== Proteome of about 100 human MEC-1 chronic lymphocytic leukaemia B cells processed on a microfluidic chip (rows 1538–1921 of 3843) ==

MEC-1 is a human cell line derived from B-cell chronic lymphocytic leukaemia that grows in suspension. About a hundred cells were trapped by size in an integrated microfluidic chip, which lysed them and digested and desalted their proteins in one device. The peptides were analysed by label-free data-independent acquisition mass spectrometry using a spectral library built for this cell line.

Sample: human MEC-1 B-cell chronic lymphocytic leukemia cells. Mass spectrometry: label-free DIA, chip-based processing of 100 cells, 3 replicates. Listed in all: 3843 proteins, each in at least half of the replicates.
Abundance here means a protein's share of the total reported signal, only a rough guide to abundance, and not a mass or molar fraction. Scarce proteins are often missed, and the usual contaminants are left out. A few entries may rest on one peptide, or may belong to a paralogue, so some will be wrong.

1538. NDUFB3 – NADH dehydrogenase [ubiquinone] 1 beta subcomplex subunit 3: 68 ppm
1539. SRRM1 – Serine/arginine repetitive matrix protein 1: 68 ppm
1540. LIMD2 – LIM domain-containing protein 2: 68 ppm
1541. FLAD1 – FAD synthase: 68 ppm
1542. GTPBP1 – GTP-binding protein 1: 68 ppm
1543. RANBP3 – Ran-binding protein 3: 68 ppm
1544. HADH – Hydroxyacyl-coenzyme A dehydrogenase, mitochondrial: 68 ppm
1545. IRF5 – Interferon regulatory factor 5: 68 ppm
1546. ATXN7L3B – Ataxin-7-like protein 3B: 68 ppm
1547. MRPL2 – Large ribosomal subunit protein uL2m: 68 ppm
1548. ZNF638 – Zinc finger protein 638: 68 ppm
1549. RBM34 – RNA-binding protein 34: 68 ppm
1550. SORL1 – Sortilin-related receptor: 68 ppm
1551. TMED7 – Transmembrane emp24 domain-containing protein 7: 68 ppm
1552. RAD50 – DNA repair protein RAD50: 68 ppm
1553. NPM3 – Nucleoplasmin-3: 67 ppm
1554. RCN1 – Reticulocalbin-1: 67 ppm
1555. PARVG – Gamma-parvin: 67 ppm
1556. AKAP13 – A-kinase anchor protein 13: 67 ppm
1557. ENO2 – Gamma-enolase: 67 ppm
1558. POLD1 – DNA polymerase delta catalytic subunit: 67 ppm
1559. THOP1 – Thimet oligopeptidase: 67 ppm
1560. POLR2D – DNA-directed RNA polymerase II subunit RPB4: 67 ppm
1561. GLOD4 – Glyoxalase domain-containing protein 4: 67 ppm
1562. CIAO2B – Cytosolic iron-sulfur assembly component 2B: 67 ppm
1563. SAFB2 – Scaffold attachment factor B2: 67 ppm
1564. CUL4A – Cullin-4A: 67 ppm
1565. CNIH4 – Protein cornichon homolog 4: 66 ppm
1566. CDC123 – Translation initiation factor eIF2 assembly protein: 66 ppm
1567. RAP2A/RAP2B/RAP2C – Ras-related protein Rap-2a: 66 ppm
1568. ARHGAP1 – Rho GTPase-activating protein 1: 66 ppm
1569. NFYC – Nuclear transcription factor Y subunit gamma: 66 ppm
1570. GALK1 – Galactokinase: 66 ppm
1571. CYP51A1 – Lanosterol 14-alpha demethylase: 66 ppm
1572. ARFGAP2 – ADP-ribosylation factor GTPase-activating protein 2: 66 ppm
1573. SBDS – Ribosome maturation protein SBDS: 66 ppm
1574. NOL11 – Nucleolar protein 11: 66 ppm
1575. DNPEP – Aspartyl aminopeptidase: 66 ppm
1576. AGK – Acylglycerol kinase, mitochondrial: 65 ppm
1577. IPO7 – Importin-7: 65 ppm
1578. TRIM45 – E3 ubiquitin-protein ligase TRIM45: 65 ppm
1579. POLR1B – DNA-directed RNA polymerase I subunit RPA2: 65 ppm
1580. PRPS2 – Ribose-phosphate pyrophosphokinase 2: 65 ppm
1581. AASDHPPT – L-aminoadipate-semialdehyde dehydrogenase-phosphopantetheinyl transferase: 65 ppm
1582. NUP153 – Nuclear pore complex protein Nup153: 65 ppm
1583. TWF2 – Twinfilin-2: 65 ppm
1584. GCDH – Glutaryl-CoA dehydrogenase, mitochondrial: 65 ppm
1585. CARS2 – Probable cysteine--tRNA ligase, mitochondrial: 65 ppm
1586. WDR5 – WD repeat-containing protein 5: 65 ppm
1587. MRPL1 – Large ribosomal subunit protein uL1m: 65 ppm
1588. NOL7 – U3 small nucleolar RNA-associated protein NOL7: 65 ppm
1589. PGM1 – Phosphoglucomutase-1: 65 ppm
1590. PRRC2A – Protein PRRC2A: 65 ppm
1591. RSL24D1 – Probable ribosome biogenesis protein RLP24: 65 ppm
1592. NOB1 – RNA-binding protein NOB1: 64 ppm
1593. ACADVL – Very long-chain specific acyl-CoA dehydrogenase, mitochondrial: 64 ppm
1594. CTBP1 – C-terminal-binding protein 1: 64 ppm
1595. AAAS – Aladin: 64 ppm
1596. PSMB2 – Proteasome subunit beta type-2: 64 ppm
1597. ACAD9 – Complex I assembly factor ACAD9, mitochondrial: 64 ppm
1598. ICAM1 – Intercellular adhesion molecule 1: 64 ppm
1599. TRABD – TraB domain-containing protein: 64 ppm
1600. MRPL58 – Large ribosomal subunit protein mL62: 64 ppm
1601. STK4 – Serine/threonine-protein kinase 4: 64 ppm
1602. NCOA5 – Nuclear receptor coactivator 5: 64 ppm
1603. GOLIM4 – Golgi integral membrane protein 4: 64 ppm
1604. RPS29 – Small ribosomal subunit protein uS14: 64 ppm
1605. ARHGEF2 – Rho guanine nucleotide exchange factor 2: 64 ppm
1606. MVD – Diphosphomevalonate decarboxylase: 64 ppm
1607. CTSD – Cathepsin D: 63 ppm
1608. CRKL – Crk-like protein: 63 ppm
1609. KDM2A – Lysine-specific demethylase 2A: 63 ppm
1610. GLYR1 – Cytokine-like nuclear factor N-PAC: 63 ppm
1611. WDR43 – WD repeat-containing protein 43: 63 ppm
1612. VASP – Vasodilator-stimulated phosphoprotein: 63 ppm
1613. SMAD9/SMAD3/SMAD2 – Mothers against decapentaplegic homolog 9: 63 ppm
1614. CAT – Catalase: 63 ppm
1615. NDUFS4 – NADH dehydrogenase [ubiquinone] iron-sulfur protein 4, mitochondrial: 63 ppm
1616. SEH1L – Nucleoporin SEH1: 63 ppm
1617. SH3GLB2 – Endophilin-B2: 63 ppm
1618. SECISBP2 – Selenocysteine insertion sequence-binding protein 2: 63 ppm
1619. YY1/ZFP42 – Transcriptional repressor protein YY1: 63 ppm
1620. TOR1AIP1 – Torsin-1A-interacting protein 1: 63 ppm
1621. EXOSC10 – Exosome complex component 10: 63 ppm
1622. NUP62 – Nuclear pore glycoprotein p62: 63 ppm
1623. LSM8 – U6 snRNA-associated Sm-like protein LSm8: 63 ppm
1624. YME1L1 – ATP-dependent zinc metalloprotease YME1L1: 62 ppm
1625. MYG1 – MYG1 exonuclease: 62 ppm
1626. TSNAX – Translin-associated protein X: 62 ppm
1627. ARHGAP9 – Rho GTPase-activating protein 9: 62 ppm
1628. NUDT1 – Oxidized purine nucleoside triphosphate hydrolase: 62 ppm
1629. XRN2 – 5'-3' exoribonuclease 2: 62 ppm
1630. MRPS22 – Small ribosomal subunit protein mS22: 62 ppm
1631. STRAP – Serine-threonine kinase receptor-associated protein: 62 ppm
1632. ABCF3 – ATP-binding cassette sub-family F member 3: 62 ppm
1633. RPL36A – Large ribosomal subunit protein eL42: 62 ppm
1634. WDR82 – WD repeat-containing protein 82: 62 ppm
1635. KRR1 – KRR1 small subunit processome component homolog: 62 ppm
1636. SEC24A – Protein transport protein Sec24A: 62 ppm
1637. TBL2 – Transducin beta-like protein 2: 62 ppm
1638. PDF – Peptide deformylase, mitochondrial: 62 ppm
1639. SNAP23 – Synaptosomal-associated protein 23: 62 ppm
1640. LRBA – Lipopolysaccharide-responsive and beige-like anchor protein: 61 ppm
1641. FKBP5 – Peptidyl-prolyl cis-trans isomerase FKBP5: 61 ppm
1642. CBR1 – Carbonyl reductase [NADPH] 1: 61 ppm
1643. LAPTM5 – Lysosomal-associated transmembrane protein 5: 61 ppm
1644. NIPSNAP1 – Protein NipSnap homolog 1: 61 ppm
1645. APTX – Aprataxin: 61 ppm
1646. RRBP1 – Ribosome-binding protein 1: 61 ppm
1647. ZNRD2 – Protein ZNRD2: 61 ppm
1648. CYC1 – Cytochrome c1, heme protein, mitochondrial: 61 ppm
1649. NUFIP2 – FMR1-interacting protein NUFIP2: 61 ppm
1650. ARL2 – ADP-ribosylation factor-like protein 2: 61 ppm
1651. ARL6IP4 – ADP-ribosylation factor-like protein 6-interacting protein 4: 61 ppm
1652. LAMTOR1 – Ragulator complex protein LAMTOR1: 61 ppm
1653. BTK – Tyrosine-protein kinase BTK: 61 ppm
1654. XRCC1 – DNA repair protein XRCC1: 61 ppm
1655. RAB35 – Ras-related protein Rab-35: 61 ppm
1656. NEK7/NEK6 – Serine/threonine-protein kinase Nek7: 61 ppm
1657. MAP2K2 – Dual specificity mitogen-activated protein kinase kinase 2: 61 ppm
1658. RRP15 – RRP15-like protein: 61 ppm
1659. PLEC – Plectin: 61 ppm
1660. MORF4L2 – Mortality factor 4-like protein 2: 61 ppm
1661. KNSTRN – Small kinetochore-associated protein: 60 ppm
1662. COA3 – Cytochrome c oxidase assembly factor 3 homolog, mitochondrial: 60 ppm
1663. ALDH16A1 – Aldehyde dehydrogenase family 16 member A1: 60 ppm
1664. RCSD1 – CapZ-interacting protein: 60 ppm
1665. ILKAP – Integrin-linked kinase-associated serine/threonine phosphatase 2C: 60 ppm
1666. RHOT2 – Mitochondrial Rho GTPase 2: 60 ppm
1667. NUP88 – Nuclear pore complex protein Nup88: 60 ppm
1668. NOC3L – Nucleolar complex protein 3 homolog: 60 ppm
1669. POLDIP3 – Polymerase delta-interacting protein 3: 60 ppm
1670. SRP54 – Signal recognition particle subunit SRP54: 60 ppm
1671. RBM26 – RNA-binding protein 26: 60 ppm
1672. NSDHL – Sterol-4-alpha-carboxylate 3-dehydrogenase, decarboxylating: 60 ppm
1673. NTMT1 – N-terminal Xaa-Pro-Lys N-methyltransferase 1: 60 ppm
1674. DHTKD1 – 2-oxoadipate dehydrogenase complex component E1: 59 ppm
1675. CFAP20 – Cilia- and flagella-associated protein 20: 59 ppm
1676. CLPTM1 – Putative lipid scramblase CLPTM1: 59 ppm
1677. DARS2 – Aspartate--tRNA ligase, mitochondrial: 59 ppm
1678. OGT – UDP-N-acetylglucosamine--peptide N-acetylglucosaminyltransferase 110 kDa subunit: 59 ppm
1679. RELA – Transcription factor p65: 59 ppm
1680. MANF – Mesencephalic astrocyte-derived neurotrophic factor: 59 ppm
1681. ACOT1 – Acyl-coenzyme A thioesterase 1: 59 ppm
1682. MCU – Calcium uniporter protein, mitochondrial: 59 ppm
1683. BAK1 – Bcl-2 homologous antagonist/killer: 59 ppm
1684. SNRPF – Small nuclear ribonucleoprotein F: 59 ppm, detected in 2 of 3
1685. TAP2 – Antigen peptide transporter 2: 59 ppm
1686. TECR – Very-long-chain enoyl-CoA reductase: 59 ppm
1687. KIF21A – Kinesin-like protein KIF21A: 59 ppm
1688. SAMM50 – Sorting and assembly machinery component 50 homolog: 59 ppm
1689. CYTH1 – Cytohesin-1: 59 ppm
1690. DDX51 – ATP-dependent RNA helicase DDX51: 59 ppm
1691. DIABLO – Diablo IAP-binding mitochondrial protein: 59 ppm
1692. DAP3 – Small ribosomal subunit protein mS29: 59 ppm
1693. MRPS7 – Small ribosomal subunit protein uS7m: 59 ppm
1694. FIP1L1 – Pre-mRNA 3'-end-processing factor FIP1: 59 ppm
1695. OPA1 – Dynamin-like GTPase OPA1, mitochondrial: 59 ppm
1696. MIEN1 – Migration and invasion enhancer 1: 59 ppm
1697. EED – Polycomb protein EED: 59 ppm
1698. GSTK1 – Glutathione S-transferase kappa 1: 59 ppm
1699. ATP6V1B2 – V-type proton ATPase subunit B, brain isoform: 59 ppm
1700. ADAM10 – Disintegrin and metalloproteinase domain-containing protein 10: 59 ppm
1701. RBM10 – RNA-binding protein 10: 59 ppm
1702. PRPF31 – U4/U6 small nuclear ribonucleoprotein Prp31: 58 ppm
1703. CERS2 – Ceramide synthase 2: 58 ppm
1704. GNAI3 – Guanine nucleotide-binding protein G(i) subunit alpha-3: 58 ppm
1705. CD22 – B-cell receptor CD22: 58 ppm
1706. UQCRQ – Cytochrome b-c1 complex subunit 8: 58 ppm
1707. MRPL17 – Large ribosomal subunit protein bL17m: 58 ppm
1708. STX17 – Syntaxin-17: 58 ppm
1709. SLC25A12 – Electrogenic aspartate/glutamate antiporter SLC25A12, mitochondrial: 58 ppm
1710. NFKB1 – Nuclear factor NF-kappa-B p105 subunit: 58 ppm
1711. MRPL41 – Large ribosomal subunit protein mL41: 58 ppm
1712. AP2A1 – AP-2 complex subunit alpha-1: 58 ppm
1713. COA6 – Cytochrome c oxidase assembly factor 6 homolog: 58 ppm
1714. GPD2 – Glycerol-3-phosphate dehydrogenase, mitochondrial: 58 ppm
1715. PNPO – Pyridoxine-5'-phosphate oxidase: 58 ppm
1716. MAVS – Mitochondrial antiviral-signaling protein: 58 ppm
1717. RBM27 – RNA-binding protein 27: 57 ppm
1718. ARPP19 – cAMP-regulated phosphoprotein 19: 57 ppm
1719. UGDH – UDP-glucose 6-dehydrogenase: 57 ppm
1720. CCDC9 – Coiled-coil domain-containing protein 9: 57 ppm
1721. KIF11 – Kinesin-like protein KIF11: 57 ppm
1722. PHF6 – PHD finger protein 6: 57 ppm
1723. NUP133 – Nuclear pore complex protein Nup133: 57 ppm
1724. CPSF1 – Cleavage and polyadenylation specificity factor subunit 1: 57 ppm
1725. MRPL44 – Large ribosomal subunit protein mL44: 57 ppm
1726. SCCPDH – Saccharopine dehydrogenase-like oxidoreductase: 57 ppm
1727. ZMPSTE24 – CAAX prenyl protease 1 homolog: 57 ppm
1728. GPATCH4 – G patch domain-containing protein 4: 57 ppm
1729. PBK – Lymphokine-activated killer T-cell-originated protein kinase: 57 ppm
1730. NDUFA8 – NADH dehydrogenase [ubiquinone] 1 alpha subcomplex subunit 8: 57 ppm
1731. LCP2 – Lymphocyte cytosolic protein 2: 57 ppm
1732. PIP4K2A – Phosphatidylinositol 5-phosphate 4-kinase type-2 alpha: 57 ppm
1733. NIT2 – Omega-amidase NIT2: 57 ppm
1734. SRPK2 – SRSF protein kinase 2: 57 ppm
1735. RNF40 – E3 ubiquitin-protein ligase BRE1B: 56 ppm
1736. MB21D2 – Nucleotidyltransferase MB21D2: 56 ppm
1737. SMARCD2 – SWI/SNF-related matrix-associated actin-dependent regulator of chromatin subfamily D member 2: 56 ppm
1738. TOMM34 – Mitochondrial import receptor subunit TOM34: 56 ppm
1739. RWDD4 – RWD domain-containing protein 4: 56 ppm
1740. DNAJB1 – DnaJ homolog subfamily B member 1: 56 ppm
1741. EMD – Emerin: 56 ppm
1742. MAP4K1 – Mitogen-activated protein kinase kinase kinase kinase 1: 56 ppm
1743. DNAJA4 – DnaJ homolog subfamily A member 4: 56 ppm
1744. NEK9 – Serine/threonine-protein kinase Nek9: 56 ppm
1745. USO1 – General vesicular transport factor p115: 56 ppm
1746. ALDH9A1 – 4-trimethylaminobutyraldehyde dehydrogenase: 56 ppm
1747. PLAA – Phospholipase A-2-activating protein: 56 ppm
1748. CFAP74 – Cilia- and flagella-associated protein 74: 56 ppm
1749. PRPF38A – Pre-mRNA-splicing factor 38A: 56 ppm
1750. PRKCD – Protein kinase C delta type: 56 ppm
1751. SUCLG1 – Succinate--CoA ligase [ADP/GDP-forming] subunit alpha, mitochondrial: 56 ppm
1752. PBDC1 – Protein PBDC1: 56 ppm
1753. DYNC1LI1 – Cytoplasmic dynein 1 light intermediate chain 1: 56 ppm
1754. MRPS30 – Large ribosomal subunit protein mL65: 56 ppm
1755. FADS2 – Acyl-CoA 6-desaturase: 56 ppm
1756. UQCRB – Cytochrome b-c1 complex subunit 7: 55 ppm
1757. CREB1 – Cyclic AMP-responsive element-binding protein 1: 55 ppm
1758. SORD – Sorbitol dehydrogenase: 55 ppm
1759. NOP53 – Ribosome biogenesis protein NOP53: 55 ppm
1760. LYAR – Cell growth-regulating nucleolar protein: 55 ppm
1761. SURF4 – Surfeit locus protein 4: 55 ppm
1762. MYBBP1A – Myb-binding protein 1A: 55 ppm
1763. RAB9A – Ras-related protein Rab-9A: 55 ppm
1764. GINS2 – DNA replication complex GINS protein PSF2: 55 ppm
1765. MRPS9 – Small ribosomal subunit protein uS9m: 55 ppm
1766. SRI – Sorcin: 55 ppm
1767. UHRF1 – E3 ubiquitin-protein ligase UHRF1: 55 ppm
1768. TMEM209 – Transmembrane protein 209: 55 ppm
1769. PCYT2 – Ethanolamine-phosphate cytidylyltransferase: 55 ppm
1770. GNAS – Guanine nucleotide-binding protein G(s) subunit alpha isoforms short: 55 ppm
1771. PDCD6 – Programmed cell death protein 6: 55 ppm
1772. SLC38A5 – Sodium-coupled neutral amino acid transporter 5: 55 ppm
1773. TMOD3 – Tropomodulin-3: 55 ppm
1774. XPNPEP3 – Xaa-Pro aminopeptidase 3: 55 ppm
1775. RBBP7 – Histone-binding protein RBBP7: 55 ppm
1776. RNASEH2C – Ribonuclease H2 subunit C: 55 ppm
1777. AGPAT5 – 1-acyl-sn-glycerol-3-phosphate acyltransferase epsilon: 55 ppm
1778. MRPS17 – Small ribosomal subunit protein uS17m: 55 ppm
1779. WNK1 – Serine/threonine-protein kinase WNK1: 54 ppm
1780. PPAN – Suppressor of SWI4 1 homolog: 54 ppm
1781. KDM1A – Lysine-specific histone demethylase 1A: 54 ppm
1782. SLC25A20 – Mitochondrial carnitine/acylcarnitine carrier protein: 54 ppm
1783. PDCD2L – Programmed cell death protein 2-like: 54 ppm
1784. IVD – Isovaleryl-CoA dehydrogenase, mitochondrial: 54 ppm
1785. UGGT1 – UDP-glucose:glycoprotein glucosyltransferase 1: 54 ppm
1786. UBL5 – Ubiquitin-like protein 5: 54 ppm
1787. UBR4 – E3 ubiquitin-protein ligase UBR4: 54 ppm
1788. LTA4H – Leukotriene A-4 hydrolase: 54 ppm
1789. HINT2 – Adenosine 5'-monophosphoramidase HINT2: 54 ppm
1790. MRPS15 – Small ribosomal subunit protein uS15m: 54 ppm
1791. PCMT1 – Protein-L-isoaspartate(D-aspartate) O-methyltransferase: 54 ppm
1792. PPIL3 – Peptidyl-prolyl cis-trans isomerase-like 3: 54 ppm
1793. CSRP1 – Cysteine and glycine-rich protein 1: 53 ppm
1794. UTP15 – U3 small nucleolar RNA-associated protein 15 homolog: 53 ppm
1795. MFAP1 – Microfibrillar-associated protein 1: 53 ppm
1796. MCCC1 – Methylcrotonoyl-CoA carboxylase subunit alpha, mitochondrial: 53 ppm
1797. NUF2 – Kinetochore protein Nuf2: 53 ppm
1798. G3BP2 – Ras GTPase-activating protein-binding protein 2: 53 ppm
1799. SMU1 – WD40 repeat-containing protein SMU1: 53 ppm
1800. EIF2B5 – Translation initiation factor eIF2B subunit epsilon: 53 ppm
1801. FASTKD2 – FAST kinase domain-containing protein 2, mitochondrial: 53 ppm
1802. SELENOK – Selenoprotein K: 53 ppm
1803. DSTN – Destrin: 53 ppm
1804. DCAF13 – DDB1- and CUL4-associated factor 13: 53 ppm
1805. UTP20 – Small subunit processome component 20 homolog: 53 ppm
1806. KPNA4 – Importin subunit alpha-3: 53 ppm
1807. TOE1 – Target of EGR1 protein 1: 53 ppm
1808. PSMG1 – Proteasome assembly chaperone 1: 53 ppm
1809. FLOT1 – Flotillin-1: 53 ppm
1810. CHRAC1 – Chromatin accessibility complex protein 1: 53 ppm
1811. HMOX2 – Heme oxygenase 2: 53 ppm
1812. TLR10 – Toll-like receptor 10: 52 ppm
1813. NIFK – MKI67 FHA domain-interacting nucleolar phosphoprotein: 52 ppm
1814. NOL6 – Nucleolar protein 6: 52 ppm
1815. OSTF1 – Osteoclast-stimulating factor 1: 52 ppm, detected in 2 of 3
1816. CLPB – Mitochondrial disaggregase: 52 ppm
1817. TIMM9 – Mitochondrial import inner membrane translocase subunit Tim9: 52 ppm
1818. FCGR2B – Low affinity immunoglobulin gamma Fc region receptor II-b: 52 ppm
1819. RAB6A – Ras-related protein Rab-6A: 52 ppm
1820. DDX49 – Probable ATP-dependent RNA helicase DDX49: 52 ppm
1821. NXF1 – Nuclear RNA export factor 1: 52 ppm
1822. THYN1 – Thymocyte nuclear protein 1: 52 ppm
1823. CYFIP2 – Cytoplasmic FMR1-interacting protein 2: 52 ppm
1824. EHD1 – EH domain-containing protein 1: 52 ppm
1825. ZC3H14 – Zinc finger CCCH domain-containing protein 14: 52 ppm
1826. PLEKHO1 – Pleckstrin homology domain-containing family O member 1: 52 ppm
1827. NFYB – Nuclear transcription factor Y subunit beta: 52 ppm, detected in 2 of 3
1828. DOHH – Deoxyhypusine hydroxylase: 52 ppm
1829. FAM107B – Protein FAM107B: 52 ppm
1830. GMDS – GDP-mannose 4,6 dehydratase: 51 ppm
1831. POLR2K – DNA-directed RNA polymerases I, II, and III subunit RPABC4: 51 ppm
1832. ZWINT – Outer kinetochore KNL1 complex subunit ZWINT: 51 ppm
1833. PREB – Guanine nucleotide-exchange factor SEC12: 51 ppm
1834. GMPPA – Mannose-1-phosphate guanylyltransferase regulatory subunit alpha: 51 ppm
1835. SSU72 – RNA polymerase II subunit A C-terminal domain phosphatase SSU72: 51 ppm
1836. RRS1 – Ribosome biogenesis regulatory protein homolog: 51 ppm
1837. SLX9 – Ribosome biogenesis protein SLX9 homolog: 51 ppm
1838. RABEPK – Rab9 effector protein with kelch motifs: 51 ppm
1839. SIN3A – Paired amphipathic helix protein Sin3a: 51 ppm
1840. WDHD1 – WD repeat and HMG-box DNA-binding protein 1: 51 ppm
1841. HGH1 – Protein HGH1 homolog: 51 ppm
1842. RNPEP – Aminopeptidase B: 51 ppm
1843. PEX14 – Peroxisomal membrane protein PEX14: 51 ppm
1844. MRPL46 – Large ribosomal subunit protein mL46: 51 ppm
1845. SPG21 – Maspardin: 51 ppm
1846. YIPF4 – Protein YIPF4: 51 ppm
1847. SDF4 – 45 kDa calcium-binding protein: 51 ppm
1848. CHMP1B – Charged multivesicular body protein 1b: 51 ppm
1849. PALM2AKAP2 – PALM2-AKAP2 fusion protein: 51 ppm
1850. PPM1A – Protein phosphatase 1A: 51 ppm
1851. CLPX – ATP-dependent clpX-like chaperone, mitochondrial: 51 ppm
1852. SYNE3 – Nesprin-3: 51 ppm
1853. NUBP1 – Cytosolic Fe-S cluster assembly factor NUBP1: 51 ppm, detected in 2 of 3
1854. UNC45A – Protein unc-45 homolog A: 51 ppm
1855. MRPL53 – Large ribosomal subunit protein mL53: 51 ppm
1856. SARS2 – Serine--tRNA ligase, mitochondrial: 51 ppm
1857. BLNK – B-cell linker protein: 50 ppm
1858. SPCS1 – Signal peptidase complex subunit 1: 50 ppm
1859. SNRNP40 – U5 small nuclear ribonucleoprotein 40 kDa protein: 50 ppm
1860. HEXIM1 – Protein HEXIM1: 50 ppm
1861. PGM2 – Phosphopentomutase: 50 ppm
1862. NENF – Neudesin: 50 ppm
1863. CSTF1 – Cleavage stimulation factor subunit 1: 50 ppm
1864. SH3GL1 – Endophilin-A2: 50 ppm
1865. DHRS7 – Dehydrogenase/reductase SDR family member 7: 50 ppm
1866. RFC3 – Replication factor C subunit 3: 50 ppm
1867. SUCLA2 – Succinate--CoA ligase [ADP-forming] subunit beta, mitochondrial: 50 ppm
1868. BCCIP – BRCA2 and CDKN1A-interacting protein: 50 ppm, detected in 2 of 3
1869. PAM16 – Mitochondrial import inner membrane translocase subunit TIM16: 50 ppm
1870. THOC6 – THO complex subunit 6: 50 ppm
1871. SLAMF1 – Signaling lymphocytic activation molecule: 49 ppm
1872. HAT1 – Histone acetyltransferase type B catalytic subunit: 49 ppm
1873. SCAMP3 – Secretory carrier-associated membrane protein 3: 49 ppm
1874. PSMB3 – Proteasome subunit beta type-3: 49 ppm
1875. PRPF4 – U4/U6 small nuclear ribonucleoprotein Prp4: 49 ppm
1876. EPB41 – Protein 4.1: 49 ppm
1877. ANKHD1 – Ankyrin repeat and KH domain-containing protein 1: 49 ppm
1878. RAD54B – DNA repair and recombination protein RAD54B: 49 ppm, detected in 2 of 3
1879. GCLM – Glutamate--cysteine ligase regulatory subunit: 49 ppm
1880. KIFC1 – Kinesin-like protein KIFC1: 49 ppm
1881. CNOT1 – CCR4-NOT transcription complex subunit 1: 49 ppm
1882. PRMT3 – Protein arginine N-methyltransferase 3: 49 ppm
1883. CORO7 – Coronin-7: 49 ppm
1884. TERF2IP – Telomeric repeat-binding factor 2-interacting protein 1: 49 ppm
1885. IRGQ – Immunity-related GTPase family Q protein: 49 ppm
1886. MMAB – Corrinoid adenosyltransferase MMAB: 49 ppm
1887. SACM1L – Phosphatidylinositol-3-phosphatase SAC1: 49 ppm
1888. NRDC – Nardilysin: 49 ppm
1889. STK24 – Serine/threonine-protein kinase 24: 49 ppm
1890. VIM – Vimentin: 49 ppm
1891. ZYX – Zyxin: 49 ppm
1892. TRUB1 – Pseudouridylate synthase TRUB1: 49 ppm
1893. C15orf39 – Uncharacterized protein C15orf39: 49 ppm
1894. UBIAD1 – UbiA prenyltransferase domain-containing protein 1: 49 ppm, detected in 2 of 3
1895. PCLAF – PCNA-associated factor: 49 ppm
1896. NOL10 – Nucleolar protein 10: 49 ppm
1897. GTF2B – Transcription initiation factor IIB: 49 ppm
1898. OTULIN – Ubiquitin thioesterase otulin: 49 ppm
1899. WDR33 – pre-mRNA 3' end processing protein WDR33: 48 ppm
1900. PAIP1 – Polyadenylate-binding protein-interacting protein 1: 48 ppm
1901. CNOT2 – CCR4-NOT transcription complex subunit 2: 48 ppm
1902. CFDP1 – Craniofacial development protein 1: 48 ppm
1903. MEMO1 – Protein MEMO1: 48 ppm
1904. OAT – Ornithine aminotransferase, mitochondrial: 48 ppm
1905. PFDN5 – Prefoldin subunit 5: 48 ppm
1906. AK3 – GTP:AMP phosphotransferase AK3, mitochondrial: 48 ppm
1907. ARMC1 – Armadillo repeat-containing protein 1: 48 ppm
1908. TMEM230 – Transmembrane protein 230: 48 ppm
1909. RTF1 – RNA polymerase-associated protein RTF1 homolog: 48 ppm
1910. ZNF593 – Zinc finger protein 593: 48 ppm
1911. SDAD1 – Protein SDA1 homolog: 48 ppm
1912. SNX17 – Sorting nexin-17: 48 ppm
1913. ZFR – Zinc finger RNA-binding protein: 48 ppm
1914. RNF113A – E3 ubiquitin-protein ligase RNF113A: 48 ppm
1915. EMC8 – ER membrane protein complex subunit 8: 48 ppm
1916. SCYL1 – N-terminal kinase-like protein: 48 ppm
1917. NDUFA10 – NADH dehydrogenase [ubiquinone] 1 alpha subcomplex subunit 10, mitochondrial: 48 ppm
1918. LRRFIP1 – Leucine-rich repeat flightless-interacting protein 1: 48 ppm
1919. NCLN – BOS complex subunit NCLN: 48 ppm
1920. EIF2B4 – Translation initiation factor eIF2B subunit delta: 48 ppm
1921. GIGYF2 – GRB10-interacting GYF protein 2: 48 ppm